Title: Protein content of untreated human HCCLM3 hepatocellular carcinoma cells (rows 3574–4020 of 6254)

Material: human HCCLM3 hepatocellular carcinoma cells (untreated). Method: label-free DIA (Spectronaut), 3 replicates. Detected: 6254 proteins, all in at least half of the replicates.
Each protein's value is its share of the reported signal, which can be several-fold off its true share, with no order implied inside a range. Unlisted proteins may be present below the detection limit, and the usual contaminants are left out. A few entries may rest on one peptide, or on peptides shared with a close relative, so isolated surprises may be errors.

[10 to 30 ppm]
gene	protein
AAK1	AP2-associated protein kinase 1
AAMP	Angio-associated migratory cell protein
ABCB6	ATP-binding cassette sub-family B member 6
ACAD8	Isobutyryl-CoA dehydrogenase, mitochondrial
ACAP2	Arf-GAP with coiled-coil, ANK repeat and PH domain-containing protein 2
ACSF3	Malonate--CoA ligase ACSF3, mitochondrial
ACTR6	Actin-related protein 6
AEBP2	Zinc finger protein AEBP2
AGAP3	Arf-GAP with GTPase, ANK repeat and PH domain-containing protein 3
AGPAT2	1-acyl-sn-glycerol-3-phosphate acyltransferase beta
AKR1D1	Aldo-keto reductase family 1 member D1
ALAD	Delta-aminolevulinic acid dehydratase
ALDH4A1	Delta-1-pyrroline-5-carboxylate dehydrogenase, mitochondrial
ALKBH4	Alpha-ketoglutarate-dependent dioxygenase alkB homolog 4
ALKBH5	RNA demethylase ALKBH5
AMACR	Alpha-methylacyl-CoA racemase
ANAPC1	Anaphase-promoting complex subunit 1
ANAPC15	Anaphase-promoting complex subunit 15
AP1G1	AP-1 complex subunit gamma-1
AP5M1	AP-5 complex subunit mu-1
APPL1	DCC-interacting protein 13-alpha
ARHGAP5	Rho GTPase-activating protein 5
ARHGEF7	Rho guanine nucleotide exchange factor 7
ARID2	AT-rich interactive domain-containing protein 2
ARR3	Arrestin-C
ARSA	Arylsulfatase A
ASB6	Ankyrin repeat and SOCS box protein 6
ASCC3	Activating signal cointegrator 1 complex subunit 3
ASH2L	Set1/Ash2 histone methyltransferase complex subunit ASH2
ATG13	Autophagy-related protein 13
ATG4B	Cysteine protease ATG4B
ATP6V0C	V-type proton ATPase 16 kDa proteolipid subunit c
ATP6V0D2	V-type proton ATPase subunit d 2
ATP9A	Probable phospholipid-transporting ATPase IIA
ATR	Serine/threonine-protein kinase ATR
ATXN2L	Ataxin-2-like protein
AURKB	Aurora kinase B
AVL9	Late secretory pathway protein AVL9 homolog
BAZ1A	Bromodomain adjacent to zinc finger domain protein 1A
BCAS2	Pre-mRNA-splicing factor SPF27
BCL2L15	Bcl-2-like protein 15
BCL3	B-cell lymphoma 3 protein
BIN3	Bridging integrator 3
BIRC6	Dual E2 ubiquitin-conjugating enzyme/E3 ubiquitin-protein ligase BIRC6
BRAP	BRCA1-associated protein
BRIX1	Ribosome biogenesis protein BRX1 homolog
BRK1	Protein BRICK1
BTF3L4	Transcription factor BTF3 homolog 4
BUD23	18S rRNA (guanine-N(7))-methyltransferase
C11orf68	UPF0696 protein C11orf68
CANT1	Soluble calcium-activated nucleotidase 1
CARD11	Caspase recruitment domain-containing protein 11
CARHSP1	Calcium-regulated heat-stable protein 1
CARS2	Probable cysteine--tRNA ligase, mitochondrial
CASTOR2	Cytosolic arginine sensor for mTORC1 subunit 2
CAVIN2	Caveolae-associated protein 2
CBLL1	E3 ubiquitin-protein ligase Hakai
CCNA2	Cyclin-A2
CCNB1	G2/mitotic-specific cyclin-B1
CDC123	Translation initiation factor eIF2 assembly protein
CDH6	Cadherin-6
CDK2AP1	Cyclin-dependent kinase 2-associated protein 1
CDKN2AIPNL	CDKN2AIP N-terminal-like protein
CEACAM6	Cell adhesion molecule CEACAM6
CHCHD1	Small ribosomal subunit protein mS37
CHMP4C	Charged multivesicular body protein 4c
CIAO2B	Cytosolic iron-sulfur assembly component 2B
CLCC1	Chloride channel CLIC-like protein 1
CMSS1	Protein CMSS1
CNOT11	CCR4-NOT transcription complex subunit 11
CNOT8	CCR4-NOT transcription complex subunit 8
CNPY3	Protein canopy homolog 3
COA7	Cytochrome c oxidase assembly factor 7
COMMD3	COMM domain-containing protein 3
COMMD5	COMM domain-containing protein 5
CPT2	Carnitine O-palmitoyltransferase 2, mitochondrial
CSF1	Macrophage colony-stimulating factor 1
CSNK1D	Casein kinase I isoform delta
CTDNEP1	CTD nuclear envelope phosphatase 1
CUX1	Protein CASP
CYB561D2	Transmembrane reductase CYB561D2
CYB5R1	NADH-cytochrome b5 reductase 1
CYBB	NADPH oxidase 2
CYP20A1	Cytochrome P450 20A1
DAG1	Dystroglycan 1
DCK	Deoxycytidine kinase
DDX10	Probable ATP-dependent RNA helicase DDX10
DDX39A	ATP-dependent RNA helicase DDX39A
DENND2B	DENN domain-containing protein 2B
DFFA	DNA fragmentation factor subunit alpha
DGKA	Diacylglycerol kinase alpha
DHODH	Dihydroorotate dehydrogenase (quinone), mitochondrial
DHRS7B	Dehydrogenase/reductase SDR family member 7B
DLGAP4	Disks large-associated protein 4
DMAC2	Distal membrane-arm assembly complex protein 2
DMAC2L	ATP synthase subunit s, mitochondrial
DNAAF10	Dynein axonemal assembly factor 10
DNMBP	Dynamin-binding protein
DOLK	Dolichol kinase
DPCD	Protein DPCD
DPF2	Zinc finger protein ubi-d4
DRAP1	Dr1-associated corepressor
DUS1L	tRNA-dihydrouridine(16/17) synthase [NAD(P)(+)]-like
ECT2	Protein ECT2
EED	Polycomb protein EED
EEF2K	Eukaryotic elongation factor 2 kinase
EEFSEC	Selenocysteine-specific elongation factor
EEPD1	Endonuclease/exonuclease/phosphatase family domain-containing protein 1
EHBP1L1	EH domain-binding protein 1-like protein 1
EIF2B2	Translation initiation factor eIF2B subunit beta
EIPR1	EARP and GARP complex-interacting protein 1
ELMOD2	ELMO domain-containing protein 2
EMC9	ER membrane protein complex subunit 9
EMP3	Epithelial membrane protein 3
EPPK1	Epiplakin
ERCC6L	DNA excision repair protein ERCC-6-like
ERI1	3'-5' exoribonuclease 1
ESAM	Endothelial cell-selective adhesion molecule
EXOC1	Exocyst complex component 1
EZH1	Histone-lysine N-methyltransferase EZH1
FADD	FAS-associated death domain protein
FAF1	FAS-associated factor 1
FANCI	Fanconi anemia group I protein
FASTKD2	FAST kinase domain-containing protein 2, mitochondrial
FAU	Ubiquitin-like FUBI-ribosomal protein eS30 fusion protein
FBLN1	Fibulin-1
FBXO21	F-box only protein 21
FIP1L1	Pre-mRNA 3'-end-processing factor FIP1
FITM2	Acyl-coenzyme A diphosphatase FITM2
FMO5	Flavin-containing monooxygenase 5
FNTA	Protein farnesyltransferase/geranylgeranyltransferase type-1 subunit alpha
FRY	Protein furry homolog
FXN	Frataxin, mitochondrial
FYCO1	FYVE and coiled-coil domain-containing protein 1
GAK	Cyclin-G-associated kinase
GASK1B	Golgi-associated kinase 1B
GATM	Glycine amidinotransferase, mitochondrial
GEMIN7	Gem-associated protein 7
GID8	Glucose-induced degradation protein 8 homolog
GIGYF2	GRB10-interacting GYF protein 2
GINS1	DNA replication complex GINS protein PSF1
GINS2	DNA replication complex GINS protein PSF2
GLMN	Glomulin
GLYCTK	Glycerate kinase
GM2A	Ganglioside GM2 activator
GNPTG	N-acetylglucosamine-1-phosphotransferase subunit gamma
GOLPH3L	Golgi phosphoprotein 3-like
GON7	EKC/KEOPS complex subunit GON7
GPS1	COP9 signalosome complex subunit 1
GRB10	Growth factor receptor-bound protein 10
GRB2	Growth factor receptor-bound protein 2
GTF2F1	General transcription factor IIF subunit 1
GTF2H3	General transcription factor IIH subunit 3
H3-3A	Histone H3.3
HAGH	Hydroxyacylglutathione hydrolase, mitochondrial
HDAC6	Protein deacetylase HDAC6
HDAC8	Histone deacetylase 8
HERC4	Probable E3 ubiquitin-protein ligase HERC4
HIP1R	Huntingtin-interacting protein 1-related protein
HLA-B	HLA class I histocompatibility antigen, B alpha chain
HNF1A	Hepatocyte nuclear factor 1-alpha
HNRNPA1L3	Heterogeneous nuclear ribonucleoprotein A1-like 3
HOOK3	Protein Hook homolog 3
HPS6	BLOC-2 complex member HPS6
IL13RA2	Interleukin-13 receptor subunit alpha-2
INTS7	Integrator complex subunit 7
IPO11	Importin-11
IQGAP2	Ras GTPase-activating-like protein IQGAP2
IRF2BP1	Interferon regulatory factor 2-binding protein 1
ISY1	Pre-mRNA-splicing factor ISY1 homolog
ITFG1	T-cell immunomodulatory protein
JUNB	Transcription factor JunB
KALRN	Kalirin
KCNAB2	Voltage-gated potassium channel subunit beta-2
KDM3B	Lysine-specific demethylase 3B
KIAA2013	Uncharacterized protein KIAA2013
KIF13B	Kinesin-like protein KIF13B
KIF3B	Kinesin-like protein KIF3B
L2HGDH	L-2-hydroxyglutarate dehydrogenase, mitochondrial
LAMTOR5	Ragulator complex protein LAMTOR5
LARP4B	La-related protein 4B
LENG8	Leukocyte receptor cluster member 8
LETMD1	LETM1 domain-containing protein 1
LHFPL2	LHFPL tetraspan subfamily member 2 protein
LLGL1	Lethal(2) giant larvae protein homolog 1
LLPH	Protein LLP homolog
LMTK2	Serine/threonine-protein kinase LMTK2
LPGAT1	Acyl-CoA:lysophosphatidylglycerol acyltransferase 1
LRP8	Low-density lipoprotein receptor-related protein 8
LSM14A	Protein LSM14 homolog A
MAD1L1	Mitotic spindle assembly checkpoint protein MAD1
MALT1	Mucosa-associated lymphoid tissue lymphoma translocation protein 1
MAN1B1	Endoplasmic reticulum mannosyl-oligosaccharide 1,2-alpha-mannosidase
MAP2K1	Dual specificity mitogen-activated protein kinase kinase 1
MAP7D1	MAP7 domain-containing protein 1
MAPKAPK3	MAP kinase-activated protein kinase 3
MAPKAPK5	MAP kinase-activated protein kinase 5
MARK3	MAP/microtubule affinity-regulating kinase 3
MDK	Midkine
MDN1	Midasin
MEA1	Male-enhanced antigen 1
MED23	Mediator of RNA polymerase II transcription subunit 23
MED25	Mediator of RNA polymerase II transcription subunit 25
MED31	Mediator of RNA polymerase II transcription subunit 31
MED8	Mediator of RNA polymerase II transcription subunit 8
METTL3	N(6)-adenosine-methyltransferase catalytic subunit METTL3
METTL9	Protein-L-histidine N-pros-methyltransferase
MEX3D	RNA-binding protein MEX3D
MFN1	Mitofusin-1
MGLL	Monoglyceride lipase
MIA2	Melanoma inhibitory activity protein 2
MICALL2	MICAL-like protein 2
MISP	Mitotic interactor and substrate of PLK1
MLX	Max-like protein X
MORC2	ATPase MORC2
MOSPD1	Motile sperm domain-containing protein 1
MPC2	Mitochondrial pyruvate carrier 2
MRI1	Methylthioribose-1-phosphate isomerase
MRM1	rRNA methyltransferase 1, mitochondrial
MRPL37	Large ribosomal subunit protein mL37
MRPL38	Large ribosomal subunit protein mL38
MRPL53	Large ribosomal subunit protein mL53
MRPS14	Small ribosomal subunit protein uS14m
MRPS28	Small ribosomal subunit protein bS1m
MRPS30	Large ribosomal subunit protein mL65
MRPS31	Small ribosomal subunit protein mS31
MT-ND1	NADH-ubiquinone oxidoreductase chain 1
MTA1	Metastasis-associated protein MTA1
MTCL2	Microtubule cross-linking factor 2
MTFP1	Mitochondrial fission process protein 1
MTFR1	Mitochondrial fission regulator 1
MTHFS	5-formyltetrahydrofolate cyclo-ligase
MTPN	Myotrophin
MTR	Methionine synthase
MTTP	Microsomal triglyceride transfer protein large subunit
MVD	Diphosphomevalonate decarboxylase
NAA40	N-alpha-acetyltransferase 40
NADK2	NAD kinase 2, mitochondrial
NCAPG	Condensin complex subunit 3
NCAPH	Condensin complex subunit 2
NCBP3	Nuclear cap-binding protein subunit 3
NCK1	SH2/SH3 adapter protein NCK1
NCOR2	Nuclear receptor corepressor 2
NCS1	Neuronal calcium sensor 1
NDRG3	Protein NDRG3
NFIC	Nuclear factor 1 C-type
NGDN	Neuroguidin
NME3	Nucleoside diphosphate kinase 3
NOC3L	Nucleolar complex protein 3 homolog
NOP53	Ribosome biogenesis protein NOP53
NOSIP	Nitric oxide synthase-interacting protein
NSUN4	5-cytosine rRNA methyltransferase NSUN4
NT5DC2	5'-nucleotidase domain-containing protein 2
NUDCD3	NudC domain-containing protein 3
NUF2	Kinetochore protein Nuf2
NUP153	Nuclear pore complex protein Nup153
NVL	Nuclear valosin-containing protein-like
OPA3	Optic atrophy 3 protein
OS9	Protein OS-9
OSBPL11	Oxysterol-binding protein-related protein 11
OSBPL3	Oxysterol-binding protein-related protein 3
OSTM1	Osteopetrosis-associated transmembrane protein 1
P2RX4	P2X purinoceptor 4
PARP4	Protein mono-ADP-ribosyltransferase PARP4
PAWR	PRKC apoptosis WT1 regulator protein
PAXX	Protein PAXX
PCID2	PCI domain-containing protein 2
PCIF1	mRNA (2'-O-methyladenosine-N(6)-)-methyltransferase
PDSS2	All trans-polyprenyl-diphosphate synthase PDSS2
PDXP	Chronophin
PDZD11	PDZ domain-containing protein 11
PEX12	Peroxisome assembly protein 12
PEX16	Peroxisomal membrane protein PEX16
PEX6	Peroxisomal ATPase PEX6
PIN1	Peptidyl-prolyl cis-trans isomerase NIMA-interacting 1
PIP4K2B	Phosphatidylinositol 5-phosphate 4-kinase type-2 beta
PIP4K2C	Phosphatidylinositol 5-phosphate 4-kinase type-2 gamma
PIP4P2	Type 2 phosphatidylinositol 4,5-bisphosphate 4-phosphatase
PKP4	Plakophilin-4
PLCG1	1-phosphatidylinositol 4,5-bisphosphate phosphodiesterase gamma-1
PLPP3	Phospholipid phosphatase 3
PLSCR1	Phospholipid scramblase 1
PMF1	Polyamine-modulated factor 1
PMS2P11	Putative postmeiotic segregation increased 2-like protein 11
POF1B	Protein POF1B
POGLUT1	Protein O-glucosyltransferase 1
POLE4	DNA polymerase epsilon subunit 4
POLR3F	DNA-directed RNA polymerase III subunit RPC6
PON3	Serum paraoxonase/lactonase 3
PPFIBP2	Liprin-beta-2
PPIP5K2	Inositol hexakisphosphate and diphosphoinositol-pentakisphosphate kinase 2
PPP1R18	Phostensin
PPP2R5A	Serine/threonine-protein phosphatase 2A 56 kDa regulatory subunit alpha isoform
PPP2R5D	Serine/threonine-protein phosphatase 2A 56 kDa regulatory subunit delta isoform
PRC1	Protein regulator of cytokinesis 1
PRIM2	DNA primase large subunit
PRKAA2	5'-AMP-activated protein kinase catalytic subunit alpha-2
PRKACA	cAMP-dependent protein kinase catalytic subunit alpha
PRKRA	Interferon-inducible double-stranded RNA-dependent protein kinase activator A
PRP4K	Serine/threonine-protein kinase PRP4 homolog
PRPF38B	Pre-mRNA-splicing factor 38B
PRPF40A	Pre-mRNA-processing factor 40 homolog A
PRRC2A	Protein PRRC2A
PSMB9	Proteasome subunit beta type-9
PSMG2	Proteasome assembly chaperone 2
PTCD1	Pentatricopeptide repeat-containing protein 1, mitochondrial
PTDSS2	Phosphatidylserine synthase 2
PTER	N-acetyltaurine hydrolase
PTGR3	Prostaglandin reductase 3
PTPN2	Tyrosine-protein phosphatase non-receptor type 2
PTPN9	Tyrosine-protein phosphatase non-receptor type 9
PUDP	Pseudouridine-5'-phosphatase
PUS3	tRNA pseudouridine(38/39) synthase
RAB38	Ras-related protein Rab-38
RABEP2	Rab GTPase-binding effector protein 2
RABGEF1	Rab5 GDP/GTP exchange factor
RABGGTA	Geranylgeranyl transferase type-2 subunit alpha
RAC3	Ras-related C3 botulinum toxin substrate 3
RACGAP1	Rac GTPase-activating protein 1
RAE1	mRNA export factor RAE1
RALGAPB	Ral GTPase-activating protein subunit beta
RAP1GAP	Rap1 GTPase-activating protein 1
RAPGEF2	Rap guanine nucleotide exchange factor 2
RBFOX2	RNA binding protein fox-1 homolog 2
RDH14	Retinol dehydrogenase 14
RELCH	RAB11-binding protein RELCH
RNASEL	2-5A-dependent ribonuclease
RNASET2	Ribonuclease T2
RNF181	E3 ubiquitin-protein ligase RNF181
RPAP3	RNA polymerase II-associated protein 3
RPL38	Large ribosomal subunit protein eL38
RPP25	Ribonuclease P protein subunit p25
RPP25L	Ribonuclease P protein subunit p25-like protein
RPS6KA1	Ribosomal protein S6 kinase alpha-1
RPUSD3	Mitochondrial mRNA pseudouridine synthase RPUSD3
RRP7A	Ribosomal RNA-processing protein 7 homolog A
RSF1	Remodeling and spacing factor 1
RSRC2	Arginine/serine-rich coiled-coil protein 2
RUSF1	RUS family member 1
SCO2	Protein SCO2 homolog, mitochondrial
SEC62	Translocation protein SEC62
SEMA4B	Semaphorin-4B
SERINC1	Serine incorporator 1
SERPINE2	Glia-derived nexin
SH2D4A	SH2 domain-containing protein 4A
SIN3A	Paired amphipathic helix protein Sin3a
SLC1A4	Neutral amino acid transporter A
SLC25A40	Mitochondrial glutathione transporter SLC25A40
SLC29A3	Equilibrative nucleoside transporter 3
SLC30A9	Proton-coupled zinc antiporter SLC30A9, mitochondrial
SLC37A4	Glucose-6-phosphate exchanger SLC37A4
SLC38A2	Sodium-coupled neutral amino acid symporter 2
SLC39A11	Zinc transporter ZIP11
SLC7A11	Cystine/glutamate transporter
SLMAP	Sarcolemmal membrane-associated protein
SMARCD2	SWI/SNF-related matrix-associated actin-dependent regulator of chromatin subfamily D member 2
SNAP23	Synaptosomal-associated protein 23
SNTB1	Beta-1-syntrophin
SNTB2	Beta-2-syntrophin
SNW1	SNW domain-containing protein 1
SNX17	Sorting nexin-17
SOX9	Transcription factor SOX-9
SPHK1	Sphingosine kinase 1
SPTLC2	Serine palmitoyltransferase 2
SREK1	Splicing regulatory glutamine/lysine-rich protein 1
SRRM1	Serine/arginine repetitive matrix protein 1
SRRM2	Serine/arginine repetitive matrix protein 2
SSH3	Protein phosphatase Slingshot homolog 3
SSU72	RNA polymerase II subunit A C-terminal domain phosphatase SSU72
STAMBP	STAM-binding protein
STAT5A	Signal transducer and activator of transcription 5A
STAT5B	Signal transducer and activator of transcription 5B
STEAP1	STEAP1 protein
SUDS3	Sin3 histone deacetylase corepressor complex component SDS3
SULT1C2	Sulfotransferase 1C2
SYAP1	Synapse-associated protein 1
TBC1D23	TBC1 domain family member 23
TBC1D24	TBC1 domain family member 24
TBCC	Tubulin-specific chaperone C
TBCE	Tubulin-specific chaperone E
TBP	TATA-box-binding protein
TCOF1	Treacle protein
TDRD15	Tudor domain-containing protein 15
TEAD1	Transcriptional enhancer factor TEF-1
TFB1M	Dimethyladenosine transferase 1, mitochondrial
TFIP11	Tuftelin-interacting protein 11
THBS1	Thrombospondin-1
THNSL1	Threonine synthase-like 1
TMED8	Protein TMED8
TMEM126A	Transmembrane protein 126A
TMEM128	Transmembrane protein 128
TMEM147	BOS complex subunit TMEM147
TMEM263	Transmembrane protein 263
TMEM9	Proton-transporting V-type ATPase complex assembly regulator TMEM9
TMSB4X	Thymosin beta-4
TRABD	TraB domain-containing protein
TRAPPC5	Trafficking protein particle complex subunit 5
TRIM65	E3 ubiquitin-protein ligase TRIM65
TRIP4	Activating signal cointegrator 1
TRMT1	tRNA (guanine(26)-N(2))-dimethyltransferase
TSC22D4	TSC22 domain family protein 4
TSEN54	tRNA-splicing endonuclease subunit Sen54
TSPAN6	Tetraspanin-6
TTI1	TELO2-interacting protein 1 homolog
TTL	Tubulin--tyrosine ligase
TTYH3	Protein tweety homolog 3
TUT7	Terminal uridylyltransferase 7
TVP23B	Golgi apparatus membrane protein TVP23 homolog B
TXN2	Thioredoxin, mitochondrial
TXNDC9	Thioredoxin domain-containing protein 9
UBE2G1	Ubiquitin-conjugating enzyme E2 G1
UBE2V2	Ubiquitin-conjugating enzyme E2 variant 2
UBP1	Upstream-binding protein 1
UBXN1	UBX domain-containing protein 1
UBXN6	UBX domain-containing protein 6
UNC119	Protein unc-119 homolog A
UNC119B	Protein unc-119 homolog B
UQCC5	Ubiquinol-cytochrome c reductase complex assembly factor 5
URI1	Unconventional prefoldin RPB5 interactor 1
USP22	Ubiquitin carboxyl-terminal hydrolase 22
USP24	Ubiquitin carboxyl-terminal hydrolase 24
UTP14A	U3 small nucleolar RNA-associated protein 14 homolog A
VAMP5	Vesicle-associated membrane protein 5
VIRMA	Protein virilizer homolog
VPS11	Vacuolar protein sorting-associated protein 11 homolog
VPS37B	Vacuolar protein sorting-associated protein 37B
VPS37C	Vacuolar protein sorting-associated protein 37C
VPS41	Vacuolar protein sorting-associated protein 41 homolog
VPS50	Syndetin
VPS51	Vacuolar protein sorting-associated protein 51 homolog
VRK1	Serine/threonine-protein kinase VRK1
WBP11	WW domain-binding protein 11
WDR45B	WD repeat domain phosphoinositide-interacting protein 3
WDR74	WD repeat-containing protein 74
WDR82	WD repeat-containing protein 82
WTAP	Pre-mRNA-splicing regulator WTAP
XPO4	Exportin-4
YES1	Tyrosine-protein kinase Yes
YME1L1	ATP-dependent zinc metalloprotease YME1L1
ZC3H13	Zinc finger CCCH domain-containing protein 13
ZC3H15	Zinc finger CCCH domain-containing protein 15
ZCRB1	Zinc finger CCHC-type and RNA-binding motif-containing protein 1
ZDHHC3	Palmitoyltransferase ZDHHC3
ZNF622	Cytoplasmic 60S subunit biogenesis factor ZNF622
ZNHIT2	Zinc finger HIT domain-containing protein 2
ZNRD2	Protein ZNRD2
ZWILCH	Protein zwilch homolog